Title: Polar metabolites (HILIC positive mode) in surface particulate matter at an offshore station in the eastern tropical North Pacific, 10 m

Seawater from 10 m depth at an offshore station above the eastern tropical North Pacific oxygen deficient zone was filtered onto 0.2 µm filters, and the captured particles, mostly living microbial plankton, were extracted for polar metabolites. At this depth the water is still oxygenated; the oxygen-free layer lies deeper. Compounds were measured by targeted hydrophilic-interaction LC-MS in positive ion mode.

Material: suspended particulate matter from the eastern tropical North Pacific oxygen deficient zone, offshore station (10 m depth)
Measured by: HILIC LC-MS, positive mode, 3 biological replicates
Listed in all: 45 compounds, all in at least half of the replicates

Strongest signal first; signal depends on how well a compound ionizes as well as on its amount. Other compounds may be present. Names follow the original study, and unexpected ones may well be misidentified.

Betaine; Dimethylsulfoniopropionate; Trimethylamine N-oxide; Homarine; Adenine; Guanine; Adenosine; Leucine; Trigonelline; Turicine; Nicotinic acid or Nicotinamide; Glutamic acid; Carnitine; Proline; Cytosine; Ectoine; 4-Hydroxyisoleucine; Glutamine; Stachydrine; Creatine; Arginine.
Deoxyadenosine; Arsenobetaine; CAR 2:0; Tyrosine; Methionine; Aspartic acid; Sarcosine; Threonine; beta-Alanine; CAR 3:0; Alanine; Guanosine; Lysine; Glucosylglycerol; Glycine; Asparagine; Methionine sulfoxide; trans-4-Hydroxyproline; S-Adenosylmethionine; CAR 4:0; S-Adenosylhomocysteine.
Hypotaurine; Cystathionine; Chitobiose.

Glycine betaine gives the strongest signal, followed by dimethylsulfoniopropionate, trimethylamine N-oxide and homarine, all small compatible solutes that phytoplankton and bacteria accumulate against seawater salinity. Peak areas depend on each compound's ionization, so ranks across different molecules are only approximate.